Human KM155C25 myotubes after 96 h of differentiation compared with proliferating myoblasts (rows 1–449 of 3148)

KM155C25 is an immortalized human skeletal muscle satellite-cell line. Proliferating myoblasts in serum-rich growth medium were compared with cultures 96 h after a switch to serum-free, insulin-containing medium. The switch drives the cells to exit the cell cycle and fuse into myotubes.

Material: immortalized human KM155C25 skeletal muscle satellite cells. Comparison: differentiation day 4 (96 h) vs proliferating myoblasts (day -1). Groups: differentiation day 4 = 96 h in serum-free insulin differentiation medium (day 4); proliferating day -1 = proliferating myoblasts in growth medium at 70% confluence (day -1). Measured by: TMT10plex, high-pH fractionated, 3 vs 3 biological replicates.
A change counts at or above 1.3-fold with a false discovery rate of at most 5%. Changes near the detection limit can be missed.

Of 6465 proteins compared, 1677 were higher and 1471 lower in “differentiation day 4” than in “proliferating day -1”.

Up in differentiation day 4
Gene name,Protein,Fold change
TNNC1,"Troponin C, slow skeletal and cardiac muscles",20-fold
TNNT3,"Troponin T, fast skeletal muscle",20-fold
TMEM38A,Trimeric intracellular cation channel type A,20-fold
PGAM2,Phosphoglycerate mutase 2,15-fold
MYH2,Myosin-2,15-fold
MYH8,Myosin-8,14-fold
MYL6B,Myosin light chain 6B,13-fold
MYH3,Myosin-3,13-fold
ARPP21,cAMP-regulated phosphoprotein 21,11-fold
CKM,Creatine kinase M-type,11-fold
ENO3,Beta-enolase,11-fold
FABP3,"Fatty acid-binding protein, heart",11-fold
MYH7,Myosin-7,11-fold
DCLK1,Serine/threonine-protein kinase DCLK1,11-fold
TNNC2,"Troponin C, skeletal muscle",11-fold
CACNG1,Voltage-dependent calcium channel gamma-1 subunit,10-fold
TNNI2,"Troponin I, fast skeletal muscle",10-fold
CASQ2,Calsequestrin-2,9.9-fold
CAVIN4,Caveolae-associated protein 4,9.3-fold
TNNI1,"Troponin I, slow skeletal muscle",9.2-fold
SMYD1,Histone-lysine N-methyltransferase SMYD1,9.1-fold
HRC,Sarcoplasmic reticulum histidine-rich calcium-binding protein,8.8-fold
GPM6B,Neuronal membrane glycoprotein M6-b,8.7-fold
SCD,Stearoyl-CoA desaturase,8.6-fold
KLHL40,Kelch-like protein 40,8.6-fold
TMOD1,Tropomodulin-1,8.6-fold
MYL11,Myosin regulatory light chain 11,8.5-fold
UNC45B,Protein unc-45 homolog B,8.3-fold
SH3BGR,SH3 domain-binding glutamic acid-rich protein,8.1-fold
SGCG,Gamma-sarcoglycan,8.1-fold
MYL4,Myosin light chain 4,7.9-fold
APOBEC2,C->U-editing enzyme APOBEC-2,7.8-fold
CKB,Creatine kinase B-type,7.6-fold
TTN,Titin,7.6-fold
AIF1L,Allograft inflammatory factor 1-like,7.2-fold
F13A1,Coagulation factor XIII A chain,7.1-fold
TNNT2,"Troponin T, cardiac muscle",7-fold
RYR1,Ryanodine receptor 1,7-fold
EEF1A2,Elongation factor 1-alpha 2,6.8-fold
CACNB1,Voltage-dependent L-type calcium channel subunit beta-1,6.6-fold
LDB3,LIM domain-binding protein 3,6.3-fold
NACA,"Nascent polypeptide-associated complex subunit alpha, muscle-specific form",6.2-fold
SYNPO2L,Synaptopodin 2-like protein,5.9-fold
CRYAB,Alpha-crystallin B chain,5.8-fold
LMOD3,Leiomodin-3,5.8-fold
APOE,Apolipoprotein E,5.8-fold
MYL1,"Myosin light chain 1/3, skeletal muscle isoform",5.8-fold
LMOD2,Leiomodin-2,5.6-fold
FILIP1,Filamin-A-interacting protein 1,5.6-fold
TNNT1,"Troponin T, slow skeletal muscle",5.5-fold
NEB,Nebulin,5.4-fold
MYBPC2,"Myosin-binding protein C, fast-type",5.4-fold
PPM1E,Protein phosphatase 1E,5.4-fold
SMPX,Small muscular protein,5.4-fold
STAC3,SH3 and cysteine-rich domain-containing protein 3,5.3-fold
IFIT2,Interferon-induced protein with tetratricopeptide repeats 2,5.1-fold
HSPB3,Heat shock protein beta-3,5.1-fold
BCAM,Basal cell adhesion molecule,5.1-fold
PADI2,Protein-arginine deiminase type-2,5.1-fold
XIRP2,Xin actin-binding repeat-containing protein 2,5-fold
AFAP1L1,Actin filament-associated protein 1-like 1,5-fold
XIRP1,Xin actin-binding repeat-containing protein 1,5-fold
LAMA4,Laminin subunit alpha-4,4.9-fold
ATP2A1,Sarcoplasmic/endoplasmic reticulum calcium ATPase 1,4.9-fold
RDH5,Retinol dehydrogenase 5,4.9-fold
OBSL1,Obscurin-like protein 1,4.9-fold
SRPK3,SRSF protein kinase 3,4.8-fold
MYBPH,Myosin-binding protein H,4.8-fold
CAMK2B,Calcium/calmodulin-dependent protein kinase type II subunit beta,4.8-fold
OBSCN,Obscurin,4.8-fold
ISG15,Ubiquitin-like protein ISG15,4.8-fold
ITGB1BP2,Integrin beta-1-binding protein 2,4.7-fold
TXLNB,Beta-taxilin,4.7-fold
REEP1,Receptor expression-enhancing protein 1,4.7-fold
TRIM54,Tripartite motif-containing protein 54,4.7-fold
DMD,Dystrophin,4.6-fold
PDE2A,"cGMP-dependent 3',5'-cyclic phosphodiesterase",4.6-fold
DTNA,Dystrobrevin alpha,4.5-fold
KLHL41,Kelch-like protein 41,4.5-fold
MYOM2,Myomesin-2,4.5-fold
MYL5,Myosin light chain 5,4.4-fold
MYOM1,Myomesin-1,4.4-fold
HSPB2,Heat shock protein beta-2,4.4-fold
RTN4,Reticulon-4,4.3-fold
SNTB1,Beta-1-syntrophin,4.3-fold
SIRT2,NAD-dependent protein deacetylase sirtuin-2,4.2-fold
GPC4,Glypican-4,4.2-fold
TMEM38B,Trimeric intracellular cation channel type B,4.1-fold
SHD,SH2 domain-containing adapter protein D,4.1-fold
SYNPO2,Synaptopodin-2,4-fold
MAPRE3,Microtubule-associated protein RP/EB family member 3,4-fold
MACROD1,ADP-ribose glycohydrolase MACROD1,4-fold
PPP1R12B,Protein phosphatase 1 regulatory subunit 12B,3.9-fold
SETD7,Histone-lysine N-methyltransferase SETD7,3.9-fold
MYOT,Myotilin,3.9-fold
RASSF4,Ras association domain-containing protein 4,3.9-fold
C1orf198,Uncharacterized protein C1orf198,3.9-fold
CCDC141,Coiled-coil domain-containing protein 141,3.9-fold
TPM1,Tropomyosin alpha-1 chain,3.9-fold
IFIT1,Antiviral innate immune response effector IFIT1,3.9-fold
JPH2,Junctophilin-2,3.8-fold
HMGCS1,"Hydroxymethylglutaryl-CoA synthase, cytoplasmic",3.8-fold
AGRN,Agrin,3.7-fold
DUSP28,Dual specificity phosphatase 28,3.7-fold
GMPR,GMP reductase 1,3.7-fold
NDRG2,Protein NDRG2,3.7-fold
FADS2,Acyl-CoA 6-desaturase,3.7-fold
VWA5A,von Willebrand factor A domain-containing protein 5A,3.6-fold
CAND2,Cullin-associated NEDD8-dissociated protein 2,3.6-fold
TPD52,Tumor protein D52,3.6-fold
BIN1,Myc box-dependent-interacting protein 1,3.6-fold
CRIP1,Cysteine-rich protein 1,3.6-fold
SYNC,Syncoilin,3.6-fold
MX1,Interferon-induced GTP-binding protein Mx1,3.6-fold
GPNMB,Transmembrane glycoprotein NMB,3.5-fold
PRKAB2,5'-AMP-activated protein kinase subunit beta-2,3.5-fold
PREPL,Prolyl endopeptidase-like,3.5-fold
IFIT3,Interferon-induced protein with tetratricopeptide repeats 3,3.5-fold
PARP9,Protein mono-ADP-ribosyltransferase PARP9,3.5-fold
TPM2,Tropomyosin beta chain,3.4-fold
ARHGEF37,Rho guanine nucleotide exchange factor 37,3.4-fold
COQ8A,"Atypical kinase COQ8A, mitochondrial",3.4-fold
PPFIA4,Liprin-alpha-4,3.4-fold
ANKRD1,Ankyrin repeat domain-containing protein 1,3.4-fold
ALDH1B1,"Aldehyde dehydrogenase X, mitochondrial",3.4-fold
SORBS1,Sorbin and SH3 domain-containing protein 1,3.3-fold
DGAT1,Diacylglycerol O-acyltransferase 1,3.3-fold
ASAH1,Acid ceramidase,3.3-fold
MEF2C,Myocyte-specific enhancer factor 2C,3.3-fold
TPM3,Tropomyosin alpha-3 chain,3.2-fold
ABI3BP,Target of Nesh-SH3,3.2-fold
GYS1,"Glycogen [starch] synthase, muscle",3.2-fold
EHBP1L1,EH domain-binding protein 1-like protein 1,3.2-fold
DMPK,Myotonin-protein kinase,3.2-fold
MAPK8IP3,C-Jun-amino-terminal kinase-interacting protein 3,3.2-fold
MCAM,Cell surface glycoprotein MUC18,3.2-fold
CORO6,Coronin-6,3.2-fold
ALPK3,Alpha-protein kinase 3,3.2-fold
ITM2C,Integral membrane protein 2C,3.2-fold
PPM1H,Protein phosphatase 1H,3.2-fold
HSPB8,Heat shock protein beta-8,3.2-fold
PLXNB1,Plexin-B1,3.2-fold
ABLIM1,Actin-binding LIM protein 1,3.2-fold
SORBS2,Sorbin and SH3 domain-containing protein 2,3.2-fold
FRY,Protein furry homolog,3.1-fold
OLFML2A,Olfactomedin-like protein 2A,3.1-fold
PDZRN3,E3 ubiquitin-protein ligase PDZRN3,3.1-fold
SYNGR2,Synaptogyrin-2,3.1-fold
CASZ1,Zinc finger protein castor homolog 1,3.1-fold
ADAMTS5,A disintegrin and metalloproteinase with thrombospondin motifs 5,3-fold
TRIM72,Tripartite motif-containing protein 72,3-fold
TRIM55,Tripartite motif-containing protein 55,3-fold
NEURL2,Neuralized-like protein 2,3-fold
PROB1,Proline-rich basic protein 1,3-fold
AK1,Adenylate kinase isoenzyme 1,3-fold
TARS3,"Threonine--tRNA ligase 2, cytoplasmic",3-fold
SVIL,Supervillin,3-fold
PDLIM3,PDZ and LIM domain protein 3,3-fold
CACNA1S,Voltage-dependent L-type calcium channel subunit alpha-1S,3-fold
STYXL2,Serine/threonine/tyrosine-interacting-like protein 2,2.9-fold
SHF,SH2 domain-containing adapter protein F,2.9-fold
CASP9,Caspase-9,2.9-fold
CAP2,Adenylyl cyclase-associated protein 2,2.9-fold
PACS2,Phosphofurin acidic cluster sorting protein 2,2.9-fold
FAM20B,Glycosaminoglycan xylosylkinase,2.9-fold
MAP3K7CL,MAP3K7 C-terminal-like protein,2.9-fold
MTHFR,Methylenetetrahydrofolate reductase (NADPH),2.8-fold
PLCD4,"1-phosphatidylinositol 4,5-bisphosphate phosphodiesterase delta-4",2.8-fold
SLC1A4,Neutral amino acid transporter A,2.8-fold
PBXIP1,Pre-B-cell leukemia transcription factor-interacting protein 1,2.8-fold
MYO18B,Unconventional myosin-XVIIIb,2.8-fold
IDH2,"Isocitrate dehydrogenase [NADP], mitochondrial",2.8-fold
CEP68,Centrosomal protein of 68 kDa,2.8-fold
INPPL1,"Phosphatidylinositol 3,4,5-trisphosphate 5-phosphatase 2",2.8-fold
RSC1A1,Regulatory solute carrier protein family 1 member 1,2.8-fold
ARVCF,Splicing regulator ARVCF,2.7-fold
TPPP3,Tubulin polymerization-promoting protein family member 3,2.7-fold
AIG1,Androgen-induced gene 1 protein,2.7-fold
LIMCH1,LIM and calponin homology domains-containing protein 1,2.7-fold
INPP4B,Inositol polyphosphate 4-phosphatase type II,2.7-fold
DAG1,Dystroglycan 1,2.7-fold
LAD1,Ladinin-1,2.7-fold
MPI,Mannose-6-phosphate isomerase,2.7-fold
COL6A1,Collagen alpha-1(VI) chain,2.7-fold
FITM1,Fat storage-inducing transmembrane protein 1,2.7-fold
CYB5R1,NADH-cytochrome b5 reductase 1,2.7-fold
SLC12A2,Solute carrier family 12 member 2,2.7-fold
MYH7B,Myosin-7B,2.7-fold
HMGN5,High mobility group nucleosome-binding domain-containing protein 5,2.7-fold
BGLAP,Osteocalcin,2.7-fold
HSPB1,Heat shock protein beta-1,2.6-fold
CORO7,Coronin-7,2.6-fold
REEP6,Receptor expression-enhancing protein 6,2.6-fold
PPL,Periplakin,2.6-fold
ABLIM3,Actin-binding LIM protein 3,2.6-fold
CRELD1,Protein disulfide isomerase CRELD1,2.6-fold
DES,Desmin,2.6-fold
SGCA,Alpha-sarcoglycan,2.6-fold
IFFO1,Non-homologous end joining factor IFFO1,2.6-fold
TP53I11,Tumor protein p53-inducible protein 11,2.6-fold
NCAM1,Neural cell adhesion molecule 1,2.6-fold
SPARC,SPARC,2.6-fold
KSR1,Kinase suppressor of Ras 1,2.6-fold
DTX3L,E3 ubiquitin-protein ligase DTX3L,2.6-fold
PRUNE2,Protein prune homolog 2,2.6-fold
HOMER1,Homer protein homolog 1,2.6-fold
CYRIB,CYFIP-related Rac1 interactor B,2.6-fold
CDKN1B,Cyclin-dependent kinase inhibitor 1B,2.6-fold
IDI1,Isopentenyl-diphosphate Delta-isomerase 1,2.6-fold
SERPINF1,Pigment epithelium-derived factor,2.5-fold
MVD,Diphosphomevalonate decarboxylase,2.5-fold
MRAS,Ras-related protein M-Ras,2.5-fold
ENDOD1,Endonuclease domain-containing 1 protein,2.5-fold
PVR,Poliovirus receptor,2.5-fold
ASAP3,"Arf-GAP with SH3 domain, ANK repeat and PH domain-containing protein 3",2.5-fold
TOM1,Target of Myb1 membrane trafficking protein,2.5-fold
PRUNE1,Exopolyphosphatase PRUNE1,2.5-fold
SEPTIN5,Septin-5,2.5-fold
MAP1A,Microtubule-associated protein 1A,2.5-fold
PTPN21,Tyrosine-protein phosphatase non-receptor type 21,2.5-fold
ARHGAP6,Rho GTPase-activating protein 6,2.4-fold
GPD1L,Glycerol-3-phosphate dehydrogenase 1-like protein,2.4-fold
PLCE1,"1-phosphatidylinositol 4,5-bisphosphate phosphodiesterase epsilon-1",2.4-fold
ZNF556,Zinc finger protein 556,2.4-fold
AGL,Glycogen debranching enzyme,2.4-fold

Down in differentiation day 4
Gene,Description,Fold change
UBE2C,Ubiquitin-conjugating enzyme E2 C,9.8-fold
DHFR,Dihydrofolate reductase,6.9-fold
MT1E,Metallothionein-1E,6.8-fold
PBK,Lymphokine-activated killer T-cell-originated protein kinase,6.2-fold
SERPINE1,Plasminogen activator inhibitor 1,6.2-fold
RRM2,Ribonucleoside-diphosphate reductase subunit M2,6.2-fold
CKS1B,Cyclin-dependent kinases regulatory subunit 1,6.1-fold
BIRC5,Baculoviral IAP repeat-containing protein 5,5.9-fold
MT1F,Metallothionein-1F,5.6-fold
CKAP2L,Cytoskeleton-associated protein 2-like,5.5-fold
CUTA,Protein CutA,5.4-fold
MT2A,Metallothionein-2,5.4-fold
SEMA7A,Semaphorin-7A,5.3-fold
MKI67,Proliferation marker protein Ki-67,4.9-fold
CDC20,Cell division cycle protein 20 homolog,4.9-fold
DLGAP5,Disks large-associated protein 5,4.8-fold
TPX2,Targeting protein for Xklp2,4.8-fold
SPAG5,Sperm-associated antigen 5,4.6-fold
TMBIM6,Bax inhibitor 1,4.5-fold
TOP2A,DNA topoisomerase 2-alpha,4.4-fold
PCLAF,PCNA-associated factor,4.4-fold
KIF2C,Kinesin-like protein KIF2C,4.4-fold
ANLN,Anillin,4.3-fold
NDC80,Kinetochore protein NDC80 homolog,4.2-fold
SHCBP1,SHC SH2 domain-binding protein 1,4.2-fold
KIF4A,Chromosome-associated kinesin KIF4A,4.1-fold
TK1,"Thymidine kinase, cytosolic",4.1-fold
CENPF,Centromere protein F,4.1-fold
CDK1,Cyclin-dependent kinase 1,4-fold
TYMS,Thymidylate synthase,4-fold
FANCI,Fanconi anemia group I protein,4-fold
CHAF1B,Chromatin assembly factor 1 subunit B,4-fold
NUF2,Kinetochore protein Nuf2,3.9-fold
SPC25,Kinetochore protein Spc25,3.8-fold
GINS4,DNA replication complex GINS protein SLD5,3.8-fold
CCND1,G1/S-specific cyclin-D1,3.8-fold
TTK,Dual specificity protein kinase TTK,3.8-fold
GFPT2,Glutamine--fructose-6-phosphate aminotransferase [isomerizing] 2,3.7-fold
KNL1,Outer kinetochore KNL1 complex subunit KNL1,3.7-fold
UAP1,UDP-N-acetylhexosamine pyrophosphorylase,3.6-fold
HAUS8,HAUS augmin-like complex subunit 8,3.5-fold
NCAPG,Condensin complex subunit 3,3.5-fold
PRIM1,DNA primase small subunit,3.5-fold
CDCA3,Cell division cycle-associated protein 3,3.5-fold
TPM4,Tropomyosin alpha-4 chain,3.5-fold
PID1,"PTB-containing, cubilin and LRP1-interacting protein",3.5-fold
DCBLD2,"Discoidin, CUB and LCCL domain-containing protein 2",3.5-fold
GLIPR1,Glioma pathogenesis-related protein 1,3.4-fold
INCENP,Inner centromere protein,3.4-fold
AURKB,Aurora kinase B,3.4-fold
SGO2,Shugoshin 2,3.4-fold
KPNA2,Importin subunit alpha-1,3.4-fold
NSD2,Histone-lysine N-methyltransferase NSD2,3.4-fold
NPTX2,Neuronal pentraxin-2,3.4-fold
CRYBG1,Beta/gamma crystallin domain-containing protein 1,3.3-fold
SPDL1,Protein Spindly,3.3-fold
MAN1A1,"Mannosyl-oligosaccharide 1,2-alpha-mannosidase IA",3.3-fold
PLAU,Urokinase-type plasminogen activator,3.3-fold
TACC3,Transforming acidic coiled-coil-containing protein 3,3.3-fold
WDHD1,WD repeat and HMG-box DNA-binding protein 1,3.3-fold
KIF11,Kinesin-like protein KIF11,3.3-fold
SMC2,Structural maintenance of chromosomes protein 2,3.2-fold
PLK1,Serine/threonine-protein kinase PLK1,3.2-fold
SPC24,Kinetochore protein Spc24,3.2-fold
POLA2,DNA polymerase alpha subunit B,3.2-fold
IRS2,Insulin receptor substrate 2,3.2-fold
CENPH,Centromere protein H,3.2-fold
RAB3B,Ras-related protein Rab-3B,3.1-fold
RPL35,Large ribosomal subunit protein uL29,3.1-fold
IQGAP3,Ras GTPase-activating-like protein IQGAP3,3.1-fold
CEP55,Centrosomal protein of 55 kDa,3.1-fold
PTX3,Pentraxin-related protein PTX3,3.1-fold
KNSTRN,Small kinetochore-associated protein,3.1-fold
CIP2A,Protein CIP2A,3-fold
SMC4,Structural maintenance of chromosomes protein 4,3-fold
NCAPH,Condensin complex subunit 2,3-fold
SDC4,Syndecan-4,3-fold
SOAT1,Sterol O-acyltransferase 1,3-fold
SKA1,SKA complex subunit 1,3-fold
NUSAP1,Nucleolar and spindle-associated protein 1,3-fold
SELENOS,Selenoprotein S,3-fold
CCBE1,Collagen and calcium-binding EGF domain-containing protein 1,3-fold
BUB1B,Mitotic checkpoint serine/threonine-protein kinase BUB1 beta,3-fold
LIG1,DNA ligase 1,3-fold
TERT,Telomerase reverse transcriptase,3-fold
GREM1,Gremlin-1,3-fold
KIF20A,Kinesin-like protein KIF20A,2.9-fold
CIT,Citron Rho-interacting kinase,2.9-fold
RACGAP1,Rac GTPase-activating protein 1,2.9-fold
MIS18BP1,Mis18-binding protein 1,2.9-fold
MCM3,DNA replication licensing factor MCM3,2.9-fold
CD59,CD59 glycoprotein,2.9-fold
CKAP2,Cytoskeleton-associated protein 2,2.9-fold
PPP2R1B,Serine/threonine-protein phosphatase 2A 65 kDa regulatory subunit A beta isoform,2.8-fold
UHRF1,E3 ubiquitin-protein ligase UHRF1,2.8-fold
MCM4,DNA replication licensing factor MCM4,2.8-fold
DNAJB4,DnaJ homolog subfamily B member 4,2.8-fold
NCAPD2,Condensin complex subunit 1,2.8-fold
SLBP,Histone RNA hairpin-binding protein,2.8-fold
HMGN1,Non-histone chromosomal protein HMG-14,2.8-fold
KIF23,Kinesin-like protein KIF23,2.8-fold
EIF4H,Eukaryotic translation initiation factor 4H,2.7-fold
CYB5R3,NADH-cytochrome b5 reductase 3,2.7-fold
FLNB,Filamin-B,2.7-fold
KIF15,Kinesin-like protein KIF15,2.7-fold
PRC1,Protein regulator of cytokinesis 1,2.7-fold
FOSL1,Fos-related antigen 1,2.7-fold
ADAM9,Disintegrin and metalloproteinase domain-containing protein 9,2.7-fold
ZWINT,Outer kinetochore KNL1 complex subunit ZWINT,2.7-fold
SSR4,Translocon-associated protein subunit delta,2.7-fold
OAT,"Ornithine aminotransferase, mitochondrial",2.7-fold
RPL13,Large ribosomal subunit protein eL13,2.7-fold
RPL19,Large ribosomal subunit protein eL19,2.7-fold
RRM1,Ribonucleoside-diphosphate reductase large subunit,2.7-fold
SLC20A1,Sodium-dependent phosphate transporter 1,2.7-fold
CHAF1A,Chromatin assembly factor 1 subunit A,2.7-fold
PLOD2,"Procollagen-lysine,2-oxoglutarate 5-dioxygenase 2",2.7-fold
MCM5,DNA replication licensing factor MCM5,2.7-fold
ARHGAP18,Rho GTPase-activating protein 18,2.7-fold
PLCB4,"1-phosphatidylinositol 4,5-bisphosphate phosphodiesterase beta-4",2.6-fold
PTTG1IP,Pituitary tumor-transforming gene 1 protein-interacting protein,2.6-fold
RPL38,Large ribosomal subunit protein eL38,2.6-fold
JUN,Transcription factor Jun,2.6-fold
PFN1,Profilin-1,2.6-fold
MYF5,Myogenic factor 5,2.6-fold
MASTL,Serine/threonine-protein kinase greatwall,2.6-fold
UBE2T,Ubiquitin-conjugating enzyme E2 T,2.6-fold
AKAP12,A-kinase anchor protein 12,2.6-fold
MCM6,DNA replication licensing factor MCM6,2.6-fold
PCNA,Proliferating cell nuclear antigen,2.6-fold
DNAJC9,DnaJ homolog subfamily C member 9,2.6-fold
ARPC3,Actin-related protein 2/3 complex subunit 3,2.5-fold
DIAPH3,Protein diaphanous homolog 3,2.5-fold
SKA3,Spindle and kinetochore-associated protein 3,2.5-fold
C3,Complement C3,2.5-fold
MCM7,DNA replication licensing factor MCM7,2.5-fold
ZFP36L1,mRNA decay activator protein ZFP36L1,2.5-fold
SPTLC3,Serine palmitoyltransferase 3,2.5-fold
ERCC6L,DNA excision repair protein ERCC-6-like,2.5-fold
SELENOK,Selenoprotein K,2.5-fold
DAP,Death-associated protein 1,2.5-fold
ELOVL1,Very long chain fatty acid elongase 1,2.5-fold
MELK,Maternal embryonic leucine zipper kinase,2.5-fold
CERS2,Ceramide synthase 2,2.5-fold
RPS19,Small ribosomal subunit protein eS19,2.5-fold
EIF5A,Eukaryotic translation initiation factor 5A-1,2.5-fold
CASP8AP2,CASP8-associated protein 2,2.5-fold
PRIM2,DNA primase large subunit,2.5-fold
RPS16,Small ribosomal subunit protein uS9,2.5-fold
MEA1,Male-enhanced antigen 1,2.4-fold
RPS17,Small ribosomal subunit protein eS17,2.4-fold
APOBEC3B,DNA dC->dU-editing enzyme APOBEC-3B,2.4-fold
FHL2,Four and a half LIM domains protein 2,2.4-fold
BRCA1,Breast cancer type 1 susceptibility protein,2.4-fold
CETN3,Centrin-3,2.4-fold
TFPI,Tissue factor pathway inhibitor,2.4-fold
DEPDC7,DEP domain-containing protein 7,2.4-fold
FBLN1,Fibulin-1,2.4-fold
RPL37A,Large ribosomal subunit protein eL43,2.4-fold
UBR7,Putative E3 ubiquitin-protein ligase UBR7,2.4-fold
PPIA,Peptidyl-prolyl cis-trans isomerase A,2.4-fold
SLC7A2,Cationic amino acid transporter 2,2.4-fold
MICAL2,[F-actin]-monooxygenase MICAL2,2.4-fold
RPL22L1,Ribosomal protein eL22-like,2.4-fold
EZH2,Histone-lysine N-methyltransferase EZH2,2.4-fold
ARHGAP29,Rho GTPase-activating protein 29,2.4-fold
NAA10,N-alpha-acetyltransferase 10,2.4-fold
TUBA1C,Tubulin alpha-1C chain,2.3-fold
TNFRSF10D,Tumor necrosis factor receptor superfamily member 10D,2.3-fold
FLT4,Vascular endothelial growth factor receptor 3,2.3-fold
MCM2,DNA replication licensing factor MCM2,2.3-fold
ZNF185,Zinc finger protein 185,2.3-fold
ECE1,Endothelin-converting enzyme 1,2.3-fold
RPL4,Large ribosomal subunit protein uL4,2.3-fold
ATP13A2,Polyamine-transporting ATPase 13A2,2.3-fold
TAGLN2,Transgelin-2,2.3-fold
SIPA1L3,Signal-induced proliferation-associated 1-like protein 3,2.3-fold
TMOD3,Tropomodulin-3,2.3-fold
EMB,Embigin,2.3-fold
SIRPA,Tyrosine-protein phosphatase non-receptor type substrate 1,2.3-fold
ATAD2,ATPase family AAA domain-containing protein 2,2.3-fold
NRGN,Neurogranin,2.3-fold
PSD3,PH and SEC7 domain-containing protein 3,2.3-fold
LRRFIP1,Leucine-rich repeat flightless-interacting protein 1,2.3-fold
SH3BGRL3,SH3 domain-binding glutamic acid-rich-like protein 3,2.3-fold
ZDHHC13,Palmitoyltransferase ZDHHC13,2.3-fold
TRIP13,Pachytene checkpoint protein 2 homolog,2.3-fold
ALCAM,CD166 antigen,2.3-fold
STMN1,Stathmin,2.3-fold
RPL36A,Large ribosomal subunit protein eL42,2.3-fold
FKBP3,Peptidyl-prolyl cis-trans isomerase FKBP3,2.3-fold
RGS10,Regulator of G-protein signaling 10,2.2-fold
ARF4,ADP-ribosylation factor 4,2.2-fold
PPIB,Peptidyl-prolyl cis-trans isomerase B,2.2-fold
RANGAP1,Ran GTPase-activating protein 1,2.2-fold
FAM24B,Protein FAM24B,2.2-fold
RPL10,Large ribosomal subunit protein uL16,2.2-fold
PHACTR2,Phosphatase and actin regulator 2,2.2-fold
BLM,RecQ-like DNA helicase BLM,2.2-fold
DNMT1,DNA (cytosine-5)-methyltransferase 1,2.2-fold
HAT1,Histone acetyltransferase type B catalytic subunit,2.2-fold
FANCD2,Fanconi anemia group D2 protein,2.2-fold
TMSB4X,Thymosin beta-4,2.2-fold
NT5E,5'-nucleotidase,2.2-fold
SYDE1,Rho GTPase-activating protein SYDE1,2.2-fold
CCN2,CCN family member 2,2.2-fold
CHRAC1,Chromatin accessibility complex protein 1,2.2-fold
PROCR,Endothelial protein C receptor,2.2-fold
TMPO,"Lamina-associated polypeptide 2, isoform alpha",2.2-fold
PAAT,ATPase PAAT,2.2-fold
RPS13,Small ribosomal subunit protein uS15,2.2-fold
S100A6,Protein S100-A6,2.2-fold
RPL17,Large ribosomal subunit protein uL22,2.2-fold
OSTF1,Osteoclast-stimulating factor 1,2.2-fold
FABP5,Fatty acid-binding protein 5,2.2-fold
PAPSS2,Bifunctional 3'-phosphoadenosine 5'-phosphosulfate synthase 2,2.2-fold
DNAJC1,DnaJ homolog subfamily C member 1,2.2-fold
ARL6IP1,ADP-ribosylation factor-like protein 6-interacting protein 1,2.2-fold
ZFHX4,Zinc finger homeobox protein 4,2.2-fold
ANXA2,Annexin A2,2.2-fold
POLD3,DNA polymerase delta subunit 3,2.2-fold
CORO1A,Coronin-1A,2.2-fold
DUT,"Deoxyuridine 5'-triphosphate nucleotidohydrolase, mitochondrial",2.2-fold
SKP2,S-phase kinase-associated protein 2,2.2-fold

Induced proteins span fast and slow contractile isoforms, including the troponins, MYH2, MYH3, MYH7 and MYH8. The myosin chaperone UNC45B, the sarcomere-assembly methyltransferase SMYD1 and the calcium channel subunit CACNG1 are also induced, as is expected of a mixed population of immature myotubes. Cell-cycle proteins and metallothioneins (MT1E, MT1F, MT2A) are lower. The metallothionein decline may partly reflect withdrawal of dexamethasone from the medium.